Title: Proton-coupled zinc antiporter SLC30A9, mitochondrial (SLC30A9), Sus scrofa

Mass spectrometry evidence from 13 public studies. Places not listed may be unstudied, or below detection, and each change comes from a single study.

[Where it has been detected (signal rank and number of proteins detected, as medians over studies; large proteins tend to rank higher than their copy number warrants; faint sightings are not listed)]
anterior pituitary cells  #1100 of 6400 (1 study)
right atrium  #1900 of 5200 (1 study)
left atrium  #1900 of 5200 (1 study)
left ventricle  #1900 of 5000 (1 study)
right ventricle  #2300 of 5000 (1 study)
heart  #1600 of 2400 (1 study)
caudate nucleus  #2500 of 5100 (1 study)
pituitary gland  #2800 of 6400 (1 study)
granulosa cells  #2200 of 3700 (2 studies, 1900 to 2500)
jejunum  #2400 of 3500 (1 study)
pancreatic ductal organoids  #3800 of 8300 (1 study)
cerebral cortex  #2900 of 4600 (1 study)
longissimus dorsi muscle  #3400 of 5100 (1 study)
endometrium  #3500 of 5100 (1 study)
pancreas  #4000 of 6500 (2 studies, 3700 to 4300)